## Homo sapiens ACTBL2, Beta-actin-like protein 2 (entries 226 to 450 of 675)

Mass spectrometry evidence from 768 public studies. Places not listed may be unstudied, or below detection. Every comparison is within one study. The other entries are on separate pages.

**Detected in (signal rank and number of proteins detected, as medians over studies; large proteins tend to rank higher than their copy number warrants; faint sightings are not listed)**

MFM223 and MDA-MB-231 cells [#1000 of 6900 (1 study)]
chronic lymphocytic leukemia cells [#780 of 3800 (3 studies, 49 to 1800)]
saliva [#380 of 900 (3 studies, 35 to 630)]
iPSC-derived cardiomyocytes [#1000 of 6200 (5 studies, 100 to 1600)]
monocyte-derived mature dendritic cells (Homo sapiens with Human alphaherpesvirus 2) [#800 of 3900 (1 study)]
CD8+ T cells [#700 of 2900 (1 study)]
HEK293 cells [#1100 of 7100 (19 studies, middle half 360 to 2500)]
NIH:OVCAR-3 cells [#930 of 4900 (1 study)]
glioblastoma primary cells [#750 of 3200 (1 study)]
dermal microvascular endothelial cells [#1100 of 6700 (2 studies, 140 to 2000)]
THP-1 cells [#1000 of 5900 (11 studies, middle half 620 to 2700)]
semen [#570 of 1800 (1 study)]
kidney [#850 of 3800 (4 studies, 250 to 1800)]
RS4;11 cells [#1100 of 5800 (1 study)]
LGG275 astrocytoma cells [#1000 of 5300 (1 study)]
bone marrow plasma cells [#870 of 3900 (1 study)]
22Rv1 cells [#1000 of 5200 (5 studies, 640 to 2200)]
colon cancer cells [#1100 of 6100 (1 study)]
HFF-1 cells (Homo sapiens with Human betaherpesvirus 5) [#1000 of 5100 (1 study)]
C-28/I2 cells [#890 of 3800 (1 study)]
mature monocyte-derived dendritic cells (Homo sapiens with human herpesvirus 2) [#900 of 3800 (1 study)]
monocytes [#820 of 3100 (2 studies, 95 to 1500)]
PC-3 cells [#1200 of 6900 (7 studies, 530 to 3300)]
DU145 cells [#1200 of 6200 (2 studies, 320 to 2000)]
choroid plexus organoids [#1200 of 6300 (1 study)]
bone marrow mesenchymal stromal cells [#1000 of 4800 (2 studies, 870 to 1200)]
PNT1A cells [#1100 of 5300 (1 study)]
seminal plasma [#420 of 780 (1 study)]
BT-474 cells [#1200 of 6100 (3 studies, 840 to 1600)]
THP-1 macrophages [#1100 of 5200 (6 studies, 220 to 3300)]
urinary bladder [#600 of 1600 (1 study)]
OVCAR-3 cells [#1400 of 8700 (2 studies, 300 to 2500)]
pancreatic duct-like organoids [#950 of 3900 (1 study)]
synovial fibroblasts [#1200 of 6000 (1 study)]
A549 cells [#1300 of 6900 (14 studies, middle half 770 to 2600)]
NB4 cells [#1200 of 6000 (1 study)]
interventricular septum [#1200 of 5400 (1 study)]
OVSAHO cells [#1100 of 5000 (1 study)]
MM6 cells [#1200 of 5900 (1 study)]
HGEK-16 gingival keratinocytes (Homo sapiens with Aggregatibacter actinomycetemcomitans) [#930 of 3300 (1 study)]
HGEK-16 gingival keratinocytes (Homo sapiens with Aggregatibacter aphrophilus) [#930 of 3300 (1 study)]
olfactory mucosa [#940 of 3300 (1 study)]
T cells [#1100 of 4400 (2 studies, 280 to 1900)]
amniotic fluid cells [#790 of 2200 (2 studies, 110 to 1500)]
lymphoma cell lines [#1600 of 9100 (1 study)]
U937 cells [#1200 of 4900 (5 studies, 650 to 4100)]
BT12 cells [#840 of 2400 (1 study)]
HEL cells [#1300 of 5500 (1 study)]
cerebral organoids [#1400 of 6100 (5 studies, 240 to 2400)]
urothelial cells [#1500 of 7500 (1 study)]
HGEK-16 gingival keratinocytes (Homo sapiens with Aggregatibacter aphrophilus with Aggregatibacter actinomycetemcomitans) [#1000 of 3300 (1 study)]
JeKo-1 cells [#1300 of 5500 (1 study)]
intestine [#920 of 2600 (1 study)]
OCI-AML5 cells [#1400 of 5900 (1 study)]
A549-ACE2 cells (Homo sapiens with Severe acute respiratory syndrome coronavirus 2) [#1400 of 5700 (1 study)]
SH-SY5Y cells [#1700 of 8000 (10 studies, middle half 110 to 2800)]
A549-ACE2 cells [#1400 of 5700 (1 study)]
HGEK-16 gingival keratinocytes [#1100 of 3100 (1 study)]
MCF10A cells [#1600 of 6800 (4 studies, 310 to 3300)]
HAP1 cells [#1600 of 7000 (4 studies, 78 to 2400)]
HEL92.1.7 cells [#1500 of 5800 (1 study)]
PLB-985 cells [#1500 of 5900 (1 study)]
white matter [#980 of 2600 (5 studies, 42 to 3500)]
HFFF-TERT fibroblasts (Homo sapiens with Human betaherpesvirus 5) [#1500 of 6200 (1 study)]
sonicate fluid [#1000 of 2700 (1 study)]
MCF-7 cells [#1400 of 5300 (14 studies, middle half 580 to 3200)]
macrophages [#1200 of 3900 (1 study)]
cartilage chondrocytes [#1100 of 3100 (1 study)]
prefrontal cortex [#1400 of 5000 (2 studies, 390 to 2400)]
OCI-AML3 cells [#1400 of 5200 (2 studies, 1400 to 1500)]
pancreatic stellate cells [#1300 of 4200 (1 study)]
IGROV1 cells [#1400 of 5200 (1 study)]
skin fibroblasts [#1300 of 4300 (4 studies, 57 to 2200)]
WM-266-4 cells [#1000 of 2500 (1 study)]
DLD-1 cells [#1500 of 5200 (4 studies, 140 to 1800)]
A549-ACE2 cells (Homo sapiens with Severe acute respiratory syndrome-related coronavirus) [#1500 of 5700 (1 study)]
Caco-2 cells [#1500 of 5500 (2 studies, 230 to 2800)]
KM12C cells [#1700 of 6800 (1 study)]
OE33 cells [#1300 of 3700 (1 study)]
CA1 region of hippocampus [#1500 of 5300 (1 study)]
SW1463 cells [#1900 of 8600 (1 study)]
EA.hy926 cells [#1900 of 7900 (2 studies, 910 to 2800)]
MOLM-13 cells [#1800 of 7600 (2 studies, 1700 to 2000)]
breast [#1100 of 2600 (3 studies, 210 to 2700)]
alveoli [#800 of 1400 (1 study)]
Mono-Mac-6 cells [#1700 of 6000 (1 study)]
skin tumor [#1800 of 6500 (1 study)]
UM-UC-3 cells [#1400 of 4100 (2 studies, 660 to 2100)]
SW620 cells [#1800 of 6800 (3 studies, 6 to 3600)]
left atrium [#1600 of 5300 (1 study)]
KM12SM cells [#1800 of 6700 (1 study)]
HUVEC [#1900 of 7500 (4 studies, 180 to 3500)]
A549 cells (Homo sapiens with Influenza A virus) [#2100 of 8800 (2 studies, 1200 to 3000)]
A549 cells (Homo sapiens with Influenza B virus) [#1600 of 5300 (1 study)]
colon goblet cells [#1900 of 6800 (1 study)]
sperm [#1400 of 3800 (4 studies, 220 to 3500)]
trophoblast stem cells [#1500 of 4400 (1 study)]
RPE1 cells [#1100 of 2100 (2 studies, 460 to 1700)]
IMR-90 cells [#2000 of 7500 (1 study)]
1321N1 cells [#2400 of 11000 (1 study)]
SaOS-2 cells [#1700 of 5400 (2 studies, 240 to 3200)]
cortical plate [#1200 of 2600 (1 study)]
MD55A3 cells [#2100 of 7700 (1 study)]
A673 cells [#1800 of 5900 (2 studies, 10 to 3600)]
right atrium [#1700 of 5300 (1 study)]
exocrine pancreas [#1800 of 5800 (2 studies, 1100 to 2500)]
SD-1 cells [#1800 of 5700 (1 study)]
hTERT RPE-1 cells [#2100 of 7100 (1 study)]
SCaBER cells [#1800 of 5400 (1 study)]
U2OS cells [#2000 of 6700 (10 studies, middle half 470 to 2800)]
HFFF-TERT fibroblasts (Homo sapiens with human cytomegalovirus) [#1900 of 5800 (1 study)]
HT-1080 cells [#2300 of 8500 (2 studies, 950 to 3600)]
duodenum [#960 of 1500 (1 study)]
perirhinal cortex [#1800 of 4900 (1 study)]
T24 cells [#1400 of 3000 (3 studies, 570 to 2400)]
BT-549 cells [#2000 of 6100 (2 studies, 1300 to 2700)]
neuroepithelial stem cells [#1500 of 3200 (1 study)]
blood outgrowth endothelial cells [#2300 of 8300 (1 study)]
peripheral blood mononuclear cells [#1700 of 4500 (2 studies, 1400 to 2000)]
OVCAR-8 cells [#2000 of 6000 (1 study)]
CaOV3 cells [#1800 of 5000 (1 study)]
cardiac endothelial cells [#2400 of 8400 (1 study)]
astrocytes [#1600 of 4000 (2 studies, 750 to 2600)]
testis [#1200 of 2000 (1 study)]
iPSC-derived astrocytes [#2200 of 6900 (2 studies, 75 to 4300)]
ventricular zone [#1300 of 2600 (1 study)]
NCI-H1650 cells [#1500 of 3300 (1 study)]
SK-MEL-28 cells [#2200 of 7000 (2 studies, 56 to 4400)]
KURAMOCHI cells [#1900 of 5100 (1 study)]
iPSC-derived cortical neurons [#1800 of 4600 (1 study)]
mobilized peripheral blood CD34+ cells [#2500 of 8300 (1 study)]
dental plaque (microbial community with Homo sapiens) [#1400 of 2500 (1 study)]
coronary artery smooth muscle cells [#1600 of 3600 (2 studies, 1100 to 2200)]
myotubes [#1400 of 2500 (1 study)]
LX-2 cells [#2400 of 7300 (2 studies, 580 to 4100)]
HepaRG cells [#1300 of 2300 (2 studies, 1200 to 1400)]
liver endothelial cells [#2600 of 8400 (1 study)]
hippocampal graft (Homo sapiens with Mus musculus) [#2500 of 7600 (1 study)]
SUM159PT cells [#2200 of 6000 (4 studies, 780 to 4700)]
neutrophils [#1600 of 3100 (4 studies, 72 to 3300)]
pancreatic islets [#2400 of 6900 (1 study)]
lung [#1600 of 3200 (8 studies, middle half 440 to 2200)]
pluripotent stem cell-derived neurons [#1800 of 4100 (1 study)]
stem cell-derived islets [#2000 of 4700 (1 study)]
renal proximal tubular epithelial cells [#2500 of 7500 (1 study)]
HFF-1 cells [#2500 of 7200 (2 studies, 1400 to 3500)]
entorhinal cortex [#2000 of 4800 (1 study)]
ML-2 cells [#2200 of 5800 (1 study)]
glioma stem cells [#2500 of 7000 (3 studies, 600 to 6700)]
hCMEC/D3 cells [#1700 of 3200 (1 study)]
colon organoids [#2600 of 7500 (1 study)]
renal proximal tubular epithelial cells (Homo sapiens with BK polyomavirus) [#2600 of 7500 (1 study)]
UT-7 cells [#2300 of 5900 (1 study)]
KBM-7 cells [#2600 of 7500 (1 study)]
EBC-1 cells [#2600 of 7100 (1 study)]
JHOC-5 cells [#2500 of 6900 (2 studies, 1000 to 4000)]
low-grade serous ovarian carcinoma cell lines [#2300 of 5500 (1 study)]
SIG-M5 cells [#2300 of 5800 (1 study)]
MRC-5 cells (Homo sapiens with Simian adenovirus Y25 with Severe acute respiratory syndrome coronavirus 2) [#2400 of 5900 (1 study)]
monocytes (Homo sapiens with Zika virus) [#1700 of 2800 (1 study)]
memory T cells [#2300 of 5500 (1 study)]
cardiac fibroblasts [#2000 of 3900 (1 study)]
SET-2 cells [#2400 of 5900 (1 study)]
T47D cells [#2200 of 4800 (3 studies, 1900 to 2800)]
A549 cells (Homo sapiens with Human adenovirus C serotype 5) [#2400 of 5600 (1 study)]
hippocampus [#2400 of 5300 (1 study)]
brain endothelial cells [#3000 of 8500 (1 study)]
lung endothelial cells [#3000 of 8500 (1 study)]
ovarian tumor [#2800 of 7300 (3 studies, 1600 to 2900)]
kidney cortex [#2600 of 6200 (1 study)]
GAMG cells [#2700 of 7000 (2 studies, 2300 to 3200)]
MRC-5 cells [#2500 of 5900 (1 study)]
uterine fluid [#1600 of 2400 (1 study)]
differentiated neurons [#1900 of 3200 (1 study)]
skeletal muscle myotubes [#2000 of 3600 (1 study)]
MUTZ-3 cells [#2100 of 4200 (1 study)]
rectal cancer [#2100 of 4000 (1 study)]
SK-OV-3 cells [#2300 of 4900 (2 studies, 1300 to 3300)]
LS180 cells [#3500 of 11000 (1 study)]
iPSC-derived podocytes [#1900 of 3400 (1 study)]
NCI-H2030 cells [#2700 of 6500 (2 studies, 250 to 5200)]
3D bone model [#2000 of 3300 (1 study)]
fibroblastic foci [#1800 of 2700 (1 study)]
RKO cells [#2700 of 6300 (4 studies, 1600 to 4600)]
SW480 cells [#2800 of 6700 (4 studies, 460 to 3900)]
astrocytes (Homo sapiens with Severe acute respiratory syndrome coronavirus 2) [#2500 of 5600 (1 study)]
ME-1 cells [#2600 of 5800 (1 study)]
Ramos cells [#2100 of 3500 (2 studies, 1600 to 2500)]
OMM2.3 cells [#2000 of 3300 (1 study)]
ARPE-19 cells [#3200 of 8300 (1 study)]
NALM-6 cells [#3200 of 8100 (1 study)]
aortic endothelial cells [#3300 of 8600 (1 study)]
QH cells [#2100 of 3500 (1 study)]
low-density neutrophils [#2000 of 3200 (1 study)]
astrocytes (Homo sapiens with Human immunodeficiency virus 1 with Severe acute respiratory syndrome coronavirus 2) [#2700 of 5600 (1 study)]
intermediate monocytes [#2300 of 4100 (1 study)]
induced neurons [#3400 of 8700 (2 studies, 57 to 6700)]
HFFF-TERT fibroblasts (Homo sapiens with Vaccinia virus) [#3000 of 6900 (2 studies, 2500 to 3500)]
proximal tubular epithelial cells [#2900 of 6400 (1 study)]
Expi293F cells [#2100 of 3400 (1 study)]
craniopharyngioma [#2700 of 5300 (1 study)]
GP2d cells [#2900 of 6200 (1 study)]
NLF cells [#2300 of 3600 (1 study)]
glioblastoma stem cells [#2200 of 3400 (1 study)]
THP-1 macrophages (Homo sapiens with Vaccinia virus) [#3200 of 7200 (1 study)]
RERF-LC-KJ cells [#2200 of 3300 (1 study)]
kidney endothelial cells [#3600 of 8500 (1 study)]
HFFF-TERT fibroblasts [#3200 of 6900 (2 studies, 2400 to 4100)]
colorectal cancer organoids [#3100 of 6200 (1 study)]
Burkitt lymphoma tumor [#2800 of 4900 (1 study)]
mammary xenograft tumor (Homo sapiens with Mus musculus) [#3600 of 8100 (1 study)]
embryonic stem cells [#2300 of 3300 (3 studies, 360 to 5900)]
iPSC-derived dopaminergic neurons [#3800 of 8800 (1 study)]
meibomian gland carcinoma cells [#2500 of 3800 (1 study)]
cancer-associated fibroblasts [#3200 of 6400 (1 study)]
THP-1 cells (Homo sapiens with Semliki Forest virus) [#2900 of 4900 (1 study)]
iPSC-derived cardioids [#2800 of 4600 (1 study)]
cultured breast cell line [#3500 of 6900 (1 study)]
kidney tubular epithelial cells [#4000 of 9200 (1 study)]
skin-derived mast cells [#2700 of 4100 (1 study)]
K562 cells [#3500 of 7100 (7 studies, 61 to 5600)]
peripheral blood leukemia cells [#3200 of 5500 (1 study)]
DAOY cells [#3600 of 7000 (1 study)]
Hs 578T cells [#3300 of 5800 (1 study)]
MDA-MB-468 cells [#3400 of 6200 (4 studies, 1000 to 3900)]